Title: TAOK1 Serine/threonine-protein kinase TAO1, Homo sapiens (entries 1 to 260 of 520)

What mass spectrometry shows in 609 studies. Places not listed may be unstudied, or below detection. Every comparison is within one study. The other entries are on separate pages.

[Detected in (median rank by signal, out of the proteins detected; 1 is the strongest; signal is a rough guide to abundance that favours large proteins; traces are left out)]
blood platelets: rank 520 of 2600 (4 studies, 170 to 940)
HFFF2 cells: rank 950 of 6700 (1 study)
prefrontal cortex: rank 1100 of 8500 (1 study)
iPSC-derived neuronal cells: rank 1200 of 7600 (1 study)
SK-MEL-28 cells: rank 1400 of 11000 (1 study)
platelets: rank 850 of 3300 (6 studies, 430 to 960)
urothelial cells (Homo sapiens with BK polyomavirus): rank 1300 of 7500 (1 study)
urothelial cells: rank 1300 of 7500 (1 study)
renal proximal tubular epithelial cells (Homo sapiens with BK polyomavirus): rank 1400 of 7500 (1 study)
renal proximal tubular epithelial cells: rank 1400 of 7500 (1 study)
HFFF2 cells (Homo sapiens with Human betaherpesvirus 5): rank 1400 of 6800 (1 study)
K029A cells: rank 1400 of 6600 (1 study)
Ishikawa cells: rank 1400 of 6800 (1 study)
iPSC-derived astrocytes (Homo sapiens with JC polyomavirus): rank 1500 of 7600 (1 study)
CA1 region of hippocampus: rank 1300 of 5300 (1 study)
GSC456 glioblastoma stem cells: rank 1500 of 7000 (1 study)
fibroblasts (Homo sapiens with Murine respirovirus): rank 1500 of 7300 (1 study)
perirhinal cortex: rank 1300 of 4900 (1 study)
NB1 cells: rank 1700 of 8300 (2 studies, 830 to 2500)
KBM-7 cells: rank 1600 of 7500 (1 study)
iPSC-derived neural cells: rank 1700 of 8300 (1 study)
kidney tubular epithelial cells: rank 1800 of 9200 (1 study)
cultured breast cell line: rank 1600 of 6900 (1 study)
white matter: rank 1600 of 6900 (1 study)
BT-549 cells: rank 1600 of 7200 (2 studies, 1600 to 1700)
mesangial cells: rank 1600 of 6800 (1 study)
LM2 cells: rank 1700 of 7400 (1 study)
HFFF-TERT fibroblasts (Homo sapiens with human cytomegalovirus): rank 1700 of 7300 (1 study)
induced neurons: rank 1800 of 7600 (3 studies, 1600 to 2100)
A-498 cells: rank 1700 of 7400 (1 study)
urine: rank 960 of 2300 (2 studies, 590 to 1300)
WM239A cells: rank 1700 of 7200 (1 study)
Ewing sarcoma cells: rank 1800 of 7300 (1 study)
OCI-Ly1 cells: rank 1900 of 7900 (1 study)
BT-20 cells: rank 1900 of 8100 (1 study)
frontal cortex: rank 1600 of 5500 (2 studies, 1200 to 2100)
HLE-B3 cells: rank 1500 of 4600 (1 study)
A549-hACE2 cells (Homo sapiens with Severe acute respiratory syndrome coronavirus 2): rank 1800 of 6700 (1 study)
SW1990 cells: rank 1900 of 7000 (1 study)
synovial membrane: rank 1900 of 7000 (1 study)
ARPE-19 cells: rank 2100 of 8300 (1 study)
hippocampus: rank 1500 of 4200 (3 studies, 1500 to 2400)
SNU-423 cells: rank 1900 of 6600 (1 study)
cultured adipocytes: rank 1800 of 6000 (1 study)
HFFF-TERT fibroblasts (Homo sapiens with Vaccinia virus): rank 2000 of 6900 (2 studies, 1200 to 2700)
valve interstitial cells: rank 2100 of 7600 (1 study)
Mast97 cells: rank 2200 of 8700 (1 study)
HFE145 cells: rank 1200 of 2400 (1 study)
A549-hACE2 cells: rank 2000 of 6700 (1 study)
HFFF-TERT fibroblasts: rank 2000 of 6900 (2 studies, 1300 to 2700)
PSN1 cells: rank 2300 of 8900 (1 study)
ovarian clear cell carcinoma cells: rank 1900 of 6100 (1 study)
MAST109 cells: rank 2300 of 8700 (1 study)
hippocampal graft (Homo sapiens with Mus musculus): rank 2100 of 7600 (1 study)
foreskin fibroblasts: rank 1700 of 4900 (2 studies, 1700 to 1800)
entorhinal cortex: rank 1700 of 4800 (1 study)
U251 cells: rank 2000 of 6600 (2 studies, 1000 to 3100)
KCNR cells: rank 2400 of 8700 (1 study)
fibroblasts: rank 2100 of 7000 (4 studies, 1600 to 2900)
HFFF-TERT fibroblasts (Homo sapiens with Human betaherpesvirus 5): rank 2100 of 7000 (2 studies, 2100 to 2200)
A549 cells (Homo sapiens with Influenza A virus): rank 2200 of 7100 (4 studies, 1200 to 2500)
MRC-5 cells (Homo sapiens with Simian adenovirus Y25 with Severe acute respiratory syndrome coronavirus 2): rank 2000 of 5900 (1 study)
embryoid bodies: rank 2200 of 7200 (1 study)
iPSC-derived microglia: rank 2200 of 6700 (2 studies, 1900 to 2400)
cortical organoids: rank 1800 of 4900 (3 studies, 1200 to 1900)
bronchial epithelial cells (Homo sapiens with Severe acute respiratory syndrome coronavirus 2): rank 1900 of 5400 (1 study)
Panc 10.05 cells: rank 2000 of 5500 (1 study)
midbrain organoids: rank 2100 of 6300 (1 study)
MCF7 and T47D cells: rank 2300 of 7400 (1 study)
thyroid gland: rank 1700 of 4000 (1 study)
SKOV3-IP1 cells: rank 2200 of 6300 (1 study)
MRC-5 cells: rank 2100 of 5900 (1 study)
bronchial epithelial cells (Homo sapiens with Severe acute respiratory syndrome-related coronavirus): rank 2000 of 5400 (1 study)
glioma stem cells: rank 2500 of 8500 (2 studies, 2300 to 2800)
PANC-1 cells: rank 2300 of 7200 (4 studies, 1900 to 3800)
premotor cortex: rank 1700 of 3700 (1 study)
soleus muscle: rank 2100 of 5800 (1 study)
LX-2 cells: rank 2400 of 7300 (2 studies, 2100 to 2700)
pancreatic cancer cells: rank 2400 of 7000 (2 studies, 2100 to 2600)
peripheral blood mononuclear cells: rank 2200 of 6300 (3 studies, 1200 to 3300)
cerebral cortex: rank 2100 of 5500 (4 studies, 1400 to 2900)
dermal microvascular endothelial cells: rank 2300 of 6500 (1 study)
1321N1 cells: rank 3000 of 11000 (1 study)
fibroblasts (Homo sapiens with human cytomegalovirus): rank 2300 of 6600 (1 study)
A673 cells: rank 2200 of 5900 (2 studies, 1800 to 2600)
stratum corneum: rank 1700 of 3500 (1 study)
TEX cells: rank 2400 of 6800 (1 study)
glioblastoma cells: rank 2500 of 7200 (3 studies, 2400 to 2700)
Hep3B2.1-7 cells: rank 2400 of 6600 (1 study)
mesenchymal stem cells: rank 2400 of 6900 (2 studies, 1800 to 3100)
SaOS-2 cells: rank 2200 of 5400 (2 studies, 1700 to 2600)
hTERT RPE-1 cells: rank 2500 of 7100 (3 studies, 2500 to 2600)
proximal tubular epithelial cells: rank 2400 of 6400 (1 study)
bronchial epithelial cells: rank 2100 of 4600 (2 studies, 2000 to 2100)
MD55A3 cells: rank 2700 of 7700 (1 study)
blood neutrophils: rank 2000 of 4300 (3 studies, 2000 to 2300)
KM12 cells: rank 2300 of 5500 (2 studies, 1700 to 2900)
luminal progenitor cells: rank 2400 of 5800 (1 study)
T24 cells: rank 2800 of 7700 (2 studies, 2200 to 3300)
low-grade serous ovarian cancer cells: rank 1800 of 3400 (1 study)
coronary artery smooth muscle cells: rank 2000 of 4000 (1 study)
brain: rank 2300 of 5100 (3 studies, 2100 to 2600)
A549 cells (Homo sapiens with Influenza B virus): rank 2300 of 5300 (1 study)
THP-1 macrophages (Homo sapiens with Vaccinia virus): rank 2700 of 7200 (1 study)
VCaP cells: rank 2500 of 6300 (2 studies, 1900 to 3100)
HFF-1 cells: rank 2700 of 7200 (2 studies, 2500 to 2900)
substantia nigra: rank 2300 of 5000 (2 studies, 2200 to 2400)
A549 cells: rank 2700 of 6900 (21 studies, middle half 2400 to 3100)
UPMM2 cells: rank 1800 of 3000 (1 study)
bone marrow mesenchymal stem cells: rank 2800 of 7100 (1 study)
iPSC-derived cortical neurons: rank 2400 of 5500 (2 studies, 910 to 3900)
Caco-2 cells: rank 2800 of 7100 (2 studies, 1500 to 4000)
SNU-C5 cells (Homo sapiens with Escherichia coli): rank 3200 of 9100 (1 study)
SK-HEP-1 cells: rank 2000 of 3600 (1 study)
A549-ACE2 cells (Homo sapiens with Severe acute respiratory syndrome coronavirus 2): rank 2600 of 6000 (2 studies, 1900 to 3200)
OVCAR-8 cells: rank 2600 of 6000 (1 study)
cancer cell lines: rank 2800 of 6900 (2 studies, 2500 to 3100)
UPMM3 cells: rank 1900 of 3200 (1 study)
BJ fibroblasts: rank 1700 of 2500 (1 study)
retinal pigment epithelium: rank 2900 of 7100 (1 study)
A549-ACE2 cells: rank 2600 of 6000 (2 studies, 2000 to 3200)
SNU-C5 cells: rank 3000 of 8000 (1 study)
osteoblasts: rank 2900 of 7100 (1 study)
skin fibroblasts: rank 2300 of 4500 (6 studies, 1600 to 4800)
HPDE cells: rank 1700 of 2500 (1 study)
head and neck squamous cell carcinoma tumor: rank 3300 of 9200 (1 study)
RKO cells: rank 2900 of 7000 (5 studies, 1200 to 3300)
A549 cells (Homo sapiens with Human adenovirus C serotype 5): rank 2600 of 5600 (1 study)
DLD-1 cells: rank 3000 of 7800 (4 studies, 1300 to 4100)
U2OS cells: rank 2900 of 7000 (10 studies, middle half 2700 to 3600)
glioblastoma tumor: rank 1900 of 3100 (1 study)
HT-1080 cells: rank 3100 of 8200 (3 studies, 2600 to 3900)
cancer-associated fibroblasts: rank 2800 of 6700 (2 studies, 2400 to 3300)
T cells: rank 2600 of 5400 (1 study)
RPE1 cells: rank 2500 of 5100 (2 studies, 2000 to 2900)
MEL202 R625G-DEG cells: rank 3100 of 7900 (1 study)
iPSC-derived macrophages: rank 2100 of 3700 (1 study)
left ventricle: rank 2900 of 6700 (2 studies, 1300 to 4400)
skull: rank 2000 of 3300 (1 study)
giant cell tumor of bone cells: rank 2900 of 7000 (1 study)
MDA-MB-468 cells: rank 3200 of 8200 (2 studies, 2600 to 3800)
middle temporal gyrus: rank 2000 of 3200 (1 study)
LGG275 astrocytoma cells: rank 2600 of 5300 (1 study)
U-87 MG cells: rank 3100 of 7900 (2 studies, 3100 to 3200)
LS180 cells: rank 3700 of 11000 (1 study)
iPSC-derived neurons: rank 2900 of 6800 (4 studies, 2600 to 3200)
MDA-MB-231 cells: rank 2700 of 5900 (19 studies, middle half 2100 to 3200)
umbilical vein endothelial cells: rank 2700 of 5900 (3 studies, 2700 to 4400)
T47D cells: rank 2700 of 5900 (3 studies, 1700 to 3400)
temporal cortex: rank 2600 of 5300 (1 study)
SK-N-BE(2) cells (Homo sapiens with Human alphaherpesvirus 3): rank 2700 of 5600 (1 study)
UM-UC-3 cells: rank 2600 of 5200 (1 study)
bone marrow plasma cells: rank 2800 of 5900 (1 study)
pancreatic neuroendocrine neoplasm: rank 3000 of 7000 (1 study)
lentoid bodies: rank 3400 of 8700 (1 study)
iPSC-derived dopaminergic neurons: rank 3400 of 8800 (1 study)
MCF-7 cells: rank 3000 of 6700 (16 studies, middle half 2000 to 3800)
BJ-5ta cells: rank 2900 of 6400 (1 study)
HCCLM3 cells: rank 2800 of 5800 (1 study)
TIG-3 cells: rank 3000 of 6700 (1 study)
Purkinje cells: rank 2200 of 3400 (1 study)
SNU-387 cells: rank 2900 of 6300 (2 studies, 1800 to 4100)
sensorimotor cortex: rank 2100 of 3200 (1 study)
neutrophils: rank 2300 of 3900 (2 studies, 1500 to 3200)
Flp-In T-REx 293 cells: rank 3400 of 8300 (1 study)
THP-1 macrophages: rank 3000 of 6300 (2 studies, 2600 to 3300)
22Rv1 cells: rank 3000 of 6300 (4 studies, 2300 to 3700)
iPSC-derived cardiac cells: rank 3100 of 6800 (1 study)
OVCAR-3 cells: rank 3500 of 8700 (2 studies, 3000 to 4000)
pheochromocytoma cells: rank 2300 of 3600 (1 study)
brain microvascular endothelial cells: rank 3000 of 6300 (2 studies, 2700 to 3400)
lymphoma cell lines: rank 3600 of 9100 (1 study)
prostate cancer cells: rank 3500 of 8400 (2 studies, 3400 to 3600)
HK-2 cells (Homo sapiens with Severe acute respiratory syndrome coronavirus 2): rank 2500 of 4300 (1 study)
D283 Med cells: rank 3700 of 9600 (1 study)
UPMD2 cells: rank 2200 of 3200 (1 study)
MCF10A cells: rank 3300 of 7300 (4 studies, 2900 to 4400)
A549 cells (Homo sapiens with Simian adenovirus Y25 with Severe acute respiratory syndrome coronavirus 2): rank 3100 of 6400 (1 study)
cerebellum: rank 2400 of 3800 (1 study)
NCI-H929 cells: rank 3500 of 8500 (1 study)
skeletal muscle fibers: rank 2200 of 3200 (1 study)
synovial fibroblasts: rank 3000 of 6000 (1 study)
HaCaT cells: rank 3500 of 8400 (3 studies, 3500 to 4000)
neural stem cells: rank 3500 of 8400 (2 studies, 3300 to 3800)
myotubes: rank 2700 of 4800 (1 study)
skeletal muscle myotubes: rank 2300 of 3600 (1 study)
PNT1A cells: rank 2800 of 5300 (1 study)
myoblasts (Homo sapiens with Zika virus): rank 2200 of 3300 (1 study)
dentate gyrus: rank 2700 of 4900 (1 study)
HEK293 cells: rank 3300 of 7100 (28 studies, middle half 2700 to 3600)
HMC3 cells: rank 3500 of 8100 (2 studies)
A375 cells: rank 3100 of 6500 (8 studies, middle half 3000 to 3800)
HCT116 cells: rank 3200 of 6700 (17 studies, middle half 2900 to 3500)
MIA PaCa-2 cells: rank 3000 of 6100 (6 studies, 1600 to 3600)
AsPC-1 cells: rank 3200 of 6700 (1 study)
Huh7 cells (Homo sapiens with MERS coronavirus): rank 3200 of 6900 (1 study)
iPSC-derived myoblasts: rank 3000 of 5700 (1 study)
iPSC-derived midbrain progenitor cells: rank 3200 of 6700 (1 study)
cholangiocytes: rank 3400 of 7500 (1 study)
SH-SY5Y cells: rank 3400 of 7500 (11 studies, middle half 2900 to 3700)
cervical squamous cell carcinoma cells: rank 3100 of 6300 (1 study)
iPSC-derived retinal pigment epithelium: rank 3400 of 7600 (1 study)
JJN-3 cells: rank 3600 of 8400 (1 study)
fibroblasts (Homo sapiens with Human betaherpesvirus 5): rank 3300 of 6900 (1 study)
induced pluripotent stem cells: rank 3500 of 7800 (12 studies, middle half 2700 to 4200)
myoblasts: rank 2300 of 3400 (1 study)
AC16 cells: rank 3200 of 6500 (2 studies, 3000 to 3500)
N/TERT-1 keratinocytes: rank 3300 of 6900 (1 study)
HT-29 cells: rank 3700 of 8300 (4 studies, 1900 to 4500)
osteosarcoma cells: rank 3400 of 7100 (1 study)
OV81.2 cells: rank 3400 of 7200 (1 study)
pluripotent stem cell-derived neurons: rank 2600 of 4100 (1 study)
TT cells: rank 3600 of 8100 (1 study)
HEK293T cells: rank 3400 of 7000 (21 studies, middle half 2800 to 3700)
temporal lobe: rank 2500 of 3800 (1 study)
BT-474 cells: rank 3200 of 6100 (3 studies, 2800 to 3500)
HAP1 cells: rank 3400 of 7100 (9 studies, middle half 2800 to 4300)
COR-L24 cells: rank 3700 of 8500 (1 study)
embryonic stem cells: rank 3600 of 8100 (4 studies, 2900 to 4400)
bone marrow mesenchymal stromal cells: rank 3100 of 5800 (1 study)
LS1034 cells: rank 3600 of 7900 (1 study)
JeKo-1 cells: rank 3000 of 5500 (1 study)
GAMG cells: rank 3400 of 7000 (2 studies, 2800 to 4000)
SK-OV-3 cells: rank 2800 of 4800 (1 study)
A375R cells: rank 3100 of 5600 (1 study)
heart left ventricle: rank 3400 of 6800 (2 studies)
SW1463 cells: rank 3800 of 8600 (1 study)
EA.hy926 cells: rank 3600 of 7900 (2 studies, 2500 to 4800)
HPAC cells: rank 3200 of 6100 (1 study)
GP2d cells: rank 3200 of 6200 (1 study)
urothelial tumoroids: rank 2600 of 3800 (1 study)
breast tumor: rank 3400 of 6700 (1 study)
SK-BR-3 cells: rank 3100 of 5700 (2 studies, 2800 to 3500)
stem cell-derived cerebral organoids: rank 3100 of 5600 (1 study)
A549-ACE2 cells (Homo sapiens with Severe acute respiratory syndrome-related coronavirus): rank 3200 of 5700 (1 study)
A1847 cells: rank 2800 of 4400 (1 study)
iPSC-derived astrocytes: rank 3500 of 6800 (4 studies, 2700 to 4000)
SW480 cells: rank 3700 of 7900 (5 studies, 2500 to 4800)
organotypic epidermis: rank 3400 of 6700 (1 study)
Huh7 cells (Homo sapiens with Severe acute respiratory syndrome coronavirus 2): rank 3200 of 5900 (2 studies, 2900 to 3600)
293T cells (Homo sapiens with Severe acute respiratory syndrome coronavirus 2): rank 3700 of 7600 (1 study)
293T cells: rank 3700 of 7600 (1 study)
cerebral organoids: rank 3400 of 6500 (6 studies, 1500 to 4100)
thoracic aorta: rank 3500 of 6800 (1 study)
liver: rank 3500 of 7000 (2 studies, 3400 to 3700)
monocyte-derived mature dendritic cells (Homo sapiens with Human alphaherpesvirus 1): rank 2600 of 3900 (1 study)
CD34+ hematopoietic stem/progenitor cells: rank 3500 of 7000 (1 study)
dermal fibroblasts: rank 3200 of 5800 (7 studies, 1400 to 3800)
differentiated neural progenitor cells: rank 3300 of 5900 (1 study)
keratinocytes: rank 2900 of 4600 (2 studies, 2800 to 2900)
metastatic pancreatic ductal adenocarcinoma tumor: rank 3600 of 7000 (1 study)
DAOY cells: rank 3300 of 5900 (2 studies, 3200 to 3300)
SUM159PT cells: rank 3300 of 6000 (4 studies, 2400 to 3800)
K562 cells: rank 3600 of 7200 (12 studies, middle half 2900 to 4400)
iPSC-derived midbrain dopaminergic neurons: rank 3500 of 6800 (2 studies, 3100 to 4000)
HepG2 cells: rank 3900 of 8200 (8 studies, middle half 3800 to 4100)
articular chondrocytes: rank 3700 of 7200 (1 study)
high-grade glioma: rank 2900 of 4600 (1 study)
HEK293T cells (Homo sapiens with Severe acute respiratory syndrome coronavirus 2): rank 3100 of 5200 (1 study)
medulloblastoma tumor: rank 4000 of 8300 (1 study)